**Mtch2 knockdown in mouse immortalized brown adipocytes: mitochondrial fraction proteome**

MTCH2 is an outer mitochondrial membrane protein of the SLC25 carrier family that has been linked to apoptosis, mitochondrial dynamics, and protein insertion into the outer membrane. Genetic variants near it are associated with body mass index and obesity. Differentiating mouse immortalized brown adipocytes were transfected with an siRNA pool against Mtch2 or a control pool. Three days later, mitochondria were isolated and their proteins compared by label-free mass spectrometry.

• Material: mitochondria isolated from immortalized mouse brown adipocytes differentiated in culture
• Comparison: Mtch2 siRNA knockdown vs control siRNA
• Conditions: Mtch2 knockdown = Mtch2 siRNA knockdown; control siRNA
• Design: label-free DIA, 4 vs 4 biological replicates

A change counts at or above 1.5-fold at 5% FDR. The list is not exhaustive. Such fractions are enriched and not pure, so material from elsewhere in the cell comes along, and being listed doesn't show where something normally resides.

Of 3228 proteins tested, 34 were higher and 44 lower in “Mtch2 knockdown” than in “control siRNA”.

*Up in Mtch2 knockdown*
{"gene": "Kcnab2", "accession": "P62482", "name": "Voltage-gated potassium channel subunit beta-2", "fold": "2.5-fold", "same_direction_in": "4/4"}
{"gene": "Fis1", "accession": "Q9CQ92", "name": "Mitochondrial fission 1 protein", "fold": "2.2-fold", "same_direction_in": "4/4"}
{"gene": "Ero1a", "accession": "Q8R180", "name": "ERO1-like protein alpha", "fold": "2.1-fold", "same_direction_in": "4/4"}
{"gene": "Galnt7", "accession": "Q80VA0", "name": "N-acetylgalactosaminyltransferase 7", "fold": "2.1-fold", "same_direction_in": "4/4"}
{"gene": "Slc1a4", "accession": "O35874", "name": "Neutral amino acid transporter A", "fold": "2-fold", "same_direction_in": "4/4"}
{"gene": "Ndufa4l2", "accession": "Q4FZG9", "name": "NADH dehydrogenase [ubiquinone] 1 alpha subcomplex subunit 4-like 2", "fold": "1.9-fold", "same_direction_in": "4/4"}
{"gene": "Tpp2", "accession": "Q64514", "name": "Tripeptidyl-peptidase 2", "fold": "1.9-fold", "same_direction_in": "4/4"}
{"gene": "Abhd6", "accession": "Q8R2Y0", "name": "Monoacylglycerol lipase ABHD6", "fold": "1.8-fold", "same_direction_in": "4/4"}
{"gene": "Abcd2", "accession": "Q61285", "name": "ATP-binding cassette sub-family D member 2", "fold": "1.8-fold", "same_direction_in": "4/4"}
{"gene": "Ndufv3", "accession": "Q8BK30", "name": "NADH dehydrogenase [ubiquinone] flavoprotein 3, mitochondrial", "fold": "1.8-fold", "same_direction_in": "4/4"}
{"gene": "Atp6ap2", "accession": "Q9CYN9", "name": "Renin receptor", "fold": "1.7-fold", "same_direction_in": "4/4"}
{"gene": "Eps15", "accession": "P42567", "name": "Epidermal growth factor receptor substrate 15", "fold": "1.7-fold", "same_direction_in": "4/4"}
{"gene": "Gja1", "accession": "P23242", "name": "Gap junction alpha-1 protein", "fold": "1.7-fold", "same_direction_in": "4/4"}
{"gene": "Hk1", "accession": "P17710", "name": "Hexokinase-1", "fold": "1.7-fold", "same_direction_in": "4/4"}
{"gene": "Slc25a34", "accession": "A2ADF7", "name": "Solute carrier family 25 member 34", "fold": "1.7-fold", "same_direction_in": "4/4"}
{"gene": "Lgals3", "accession": "P16110", "name": "Galectin-3", "fold": "1.6-fold", "same_direction_in": "4/4"}
{"gene": "Isca1", "accession": "Q9D924", "name": "Iron-sulfur cluster assembly 1 homolog, mitochondrial", "fold": "1.6-fold", "same_direction_in": "4/4"}
{"gene": "Dnajc5", "accession": "P60904", "name": "DnaJ homolog subfamily C member 5", "fold": "1.6-fold", "same_direction_in": "4/4"}
{"gene": "Lyrm1", "accession": "Q9CQB7", "name": "LYR motif-containing protein 1", "fold": "1.6-fold", "same_direction_in": "4/4"}
{"gene": "Phospho1", "accession": "Q8R2H9", "name": "Phosphoethanolamine/phosphocholine phosphatase", "fold": "1.6-fold", "same_direction_in": "4/4"}
{"gene": "Hk2", "accession": "O08528", "name": "Hexokinase-2", "fold": "1.6-fold", "same_direction_in": "4/4"}
{"gene": "Timm8b", "accession": "P62077", "name": "Mitochondrial import inner membrane translocase subunit Tim8 B", "fold": "1.6-fold", "same_direction_in": "4/4"}
{"gene": "Slc25a28", "accession": "Q8R0Z5", "name": "Mitoferrin-2", "fold": "1.6-fold", "same_direction_in": "4/4"}
{"gene": "Abcd1", "accession": "P48410", "name": "ATP-binding cassette sub-family D member 1", "fold": "1.6-fold", "same_direction_in": "4/4"}
{"gene": "Clec2d", "accession": "Q91V08", "name": "C-type lectin domain family 2 member D", "fold": "1.6-fold", "same_direction_in": "4/4"}
{"gene": "Vma12", "accession": "Q5SYH2", "name": "Vacuolar ATPase assembly protein VMA12", "fold": "1.6-fold", "same_direction_in": "4/4"}
{"gene": "Hsd17b7", "accession": "O88736", "name": "3-keto-steroid reductase/17-beta-hydroxysteroid dehydrogenase 7", "fold": "1.5-fold", "same_direction_in": "4/4"}
{"gene": "Mgll", "accession": "O35678", "name": "Monoglyceride lipase", "fold": "1.5-fold", "same_direction_in": "4/4"}
{"gene": "Smim12", "accession": "Q78RX3", "name": "Small integral membrane protein 12", "fold": "1.5-fold", "same_direction_in": "4/4"}
{"gene": "Maob", "accession": "Q8BW75", "name": "Amine oxidase [flavin-containing] B", "fold": "1.5-fold", "same_direction_in": "4/4"}
{"gene": "P4ha2", "accession": "Q60716", "name": "Prolyl 4-hydroxylase subunit alpha-2", "fold": "1.5-fold", "same_direction_in": "4/4"}
{"gene": "Tbc1d10a", "accession": "P58802", "name": "TBC1 domain family member 10A", "fold": "1.5-fold", "same_direction_in": "4/4"}
{"gene": "Cat", "accession": "P24270", "name": "Catalase", "fold": "1.5-fold", "same_direction_in": "4/4"}
{"gene": "Slc25a17", "accession": "O70579", "name": "Peroxisomal membrane protein PMP34", "fold": "1.5-fold", "same_direction_in": "4/4"}

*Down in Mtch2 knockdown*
{"gene_name": "F3", "accession": "P20352", "protein": "Tissue factor", "fold": "6.2-fold", "same_direction_in": "4/4"}
{"gene_name": "Pxdn", "accession": "Q3UQ28", "protein": "Peroxidasin homolog", "fold": "2.6-fold", "same_direction_in": "4/4"}
{"gene_name": "Mtch2", "accession": "Q791V5", "protein": "Mitochondrial carrier homolog 2", "fold": "2.4-fold", "same_direction_in": "4/4"}
{"gene_name": "Col18a1", "accession": "P39061", "protein": "Collagen alpha-1(XVIII) chain", "fold": "2.2-fold", "same_direction_in": "4/4"}
{"gene_name": "Col5a2", "accession": "Q3U962", "protein": "Collagen alpha-2(V) chain", "fold": "2.2-fold", "same_direction_in": "4/4"}
{"gene_name": "Acp5", "accession": "Q05117", "protein": "Tartrate-resistant acid phosphatase type 5", "fold": "2.2-fold", "same_direction_in": "4/4"}
{"gene_name": "Npr3", "accession": "P70180", "protein": "Atrial natriuretic peptide receptor 3", "fold": "2.1-fold", "same_direction_in": "4/4"}
{"gene_name": "Ifit1", "accession": "Q64282", "protein": "Antiviral innate immune response effector IFIT1", "fold": "2-fold", "same_direction_in": "4/4"}
{"gene_name": "Fdft1", "accession": "P53798", "protein": "Squalene synthase", "fold": "2-fold", "same_direction_in": "4/4"}
{"gene_name": "Col1a2", "accession": "Q01149", "protein": "Collagen alpha-2(I) chain", "fold": "2-fold", "same_direction_in": "4/4"}
{"gene_name": "Elmod2", "accession": "Q8BGF6", "protein": "ELMO domain-containing protein 2", "fold": "2-fold", "same_direction_in": "4/4"}
{"gene_name": "Col5a1", "accession": "O88207", "protein": "Collagen alpha-1(V) chain", "fold": "1.9-fold", "same_direction_in": "4/4"}
{"gene_name": "Col1a1", "accession": "P11087", "protein": "Collagen alpha-1(I) chain", "fold": "1.9-fold", "same_direction_in": "4/4"}
{"gene_name": "Col3a1", "accession": "P08121", "protein": "Collagen alpha-1(III) chain", "fold": "1.9-fold", "same_direction_in": "4/4"}
{"gene_name": "Edem3", "accession": "Q2HXL6", "protein": "ER degradation-enhancing alpha-mannosidase-like protein 3", "fold": "1.8-fold", "same_direction_in": "4/4"}
{"gene_name": "Arfip1", "accession": "G5E8V9", "protein": "Arfaptin-1", "fold": "1.8-fold", "same_direction_in": "4/4"}
{"gene_name": "Bgn", "accession": "P28653", "protein": "Biglycan", "fold": "1.8-fold", "same_direction_in": "4/4"}
{"gene_name": "Necap2", "accession": "Q9D1J1", "protein": "Adaptin ear-binding coat-associated protein 2", "fold": "1.8-fold", "same_direction_in": "4/4"}
{"gene_name": "Fbln2", "accession": "P37889", "protein": "Fibulin-2", "fold": "1.8-fold", "same_direction_in": "4/4"}
{"gene_name": "Llgl1", "accession": "Q80Y17", "protein": "Lethal(2) giant larvae protein homolog 1", "fold": "1.7-fold", "same_direction_in": "4/4"}
{"gene_name": "Epb41l1", "accession": "Q9Z2H5", "protein": "Band 4.1-like protein 1", "fold": "1.7-fold", "same_direction_in": "4/4"}
{"gene_name": "Tmem129", "accession": "Q8K304", "protein": "E3 ubiquitin-protein ligase TM129", "fold": "1.7-fold", "same_direction_in": "4/4"}
{"gene_name": "Atp11c", "accession": "Q9QZW0", "protein": "Phospholipid-transporting ATPase 11C", "fold": "1.7-fold", "same_direction_in": "4/4"}
{"gene_name": "Man2a1", "accession": "P27046", "protein": "Alpha-mannosidase 2", "fold": "1.7-fold", "same_direction_in": "4/4"}
{"gene_name": "Rab12", "accession": "P35283", "protein": "Ras-related protein Rab-12", "fold": "1.6-fold", "same_direction_in": "4/4"}
{"gene_name": "Bst2", "accession": "Q8R2Q8", "protein": "Bone marrow stromal antigen 2", "fold": "1.6-fold", "same_direction_in": "4/4"}
{"gene_name": "Slc5a3", "accession": "Q9JKZ2", "protein": "Sodium/myo-inositol cotransporter", "fold": "1.6-fold", "same_direction_in": "4/4"}
{"gene_name": "Oxsm", "accession": "Q9D404", "protein": "3-oxoacyl-[acyl-carrier-protein] synthase, mitochondrial", "fold": "1.6-fold", "same_direction_in": "4/4"}
{"gene_name": "Acp2", "accession": "P24638", "protein": "Lysosomal acid phosphatase", "fold": "1.6-fold", "same_direction_in": "4/4"}
{"gene_name": "Npr1", "accession": "P18293", "protein": "Atrial natriuretic peptide receptor 1", "fold": "1.6-fold", "same_direction_in": "4/4"}
{"gene_name": "Ogfr", "accession": "Q99PG2", "protein": "Opioid growth factor receptor", "fold": "1.6-fold", "same_direction_in": "3/3"}
{"gene_name": "Hspa13", "accession": "Q8BM72", "protein": "Heat shock 70 kDa protein 13", "fold": "1.6-fold", "same_direction_in": "4/4"}
{"gene_name": "Blmh", "accession": "Q8R016", "protein": "Bleomycin hydrolase", "fold": "1.6-fold", "same_direction_in": "4/4"}
{"gene_name": "Cav2", "accession": "Q9WVC3", "protein": "Caveolin-2", "fold": "1.5-fold", "same_direction_in": "4/4"}
{"gene_name": "Gaa", "accession": "P70699", "protein": "Lysosomal alpha-glucosidase", "fold": "1.5-fold", "same_direction_in": "4/4"}
{"gene_name": "Acvr1c", "accession": "Q8K348", "protein": "Activin receptor type-1C", "fold": "1.5-fold", "same_direction_in": "4/4"}
{"gene_name": "Ormdl3", "accession": "Q9CPZ6", "protein": "ORM1-like protein 3", "fold": "1.5-fold", "same_direction_in": "4/4"}
{"gene_name": "Dhrs13", "accession": "Q5SS80", "protein": "Dehydrogenase/reductase SDR family member 13", "fold": "1.5-fold", "same_direction_in": "4/4"}
{"gene_name": "Aqp7", "accession": "O54794", "protein": "Aquaporin-7", "fold": "1.5-fold", "same_direction_in": "4/4"}
{"gene_name": "Vasn", "accession": "Q9CZT5", "protein": "Vasorin", "fold": "1.5-fold", "same_direction_in": "4/4"}
{"gene_name": "Lgals9", "accession": "O08573", "protein": "Galectin-9", "fold": "1.5-fold", "same_direction_in": "4/4"}
{"gene_name": "Ptpn4", "accession": "Q9WU22", "protein": "Tyrosine-protein phosphatase non-receptor type 4", "fold": "1.5-fold", "same_direction_in": "4/4"}
{"gene_name": "Gpaa1", "accession": "Q9WTK3", "protein": "GPI-anchor transamidase component GPAA1", "fold": "1.5-fold", "same_direction_in": "4/4"}
{"gene_name": "Adipoq", "accession": "Q60994", "protein": "Adiponectin", "fold": "1.5-fold", "same_direction_in": "4/4"}

Mtch2 itself falls about 2.4-fold, and the fission adaptor Fis1 rises about 2.2-fold. Several peroxisomal proteins (Abcd1, Abcd2, catalase) and the lipases Abhd6 and Mgll are higher. Many of the decreased proteins are extracellular-matrix components such as collagens I, III and V, biglycan and fibulin-2, which are not mitochondrial; they probably reflect material carried over into the mitochondrial preparation, as do the modest drops in adiponectin and aquaporin-7.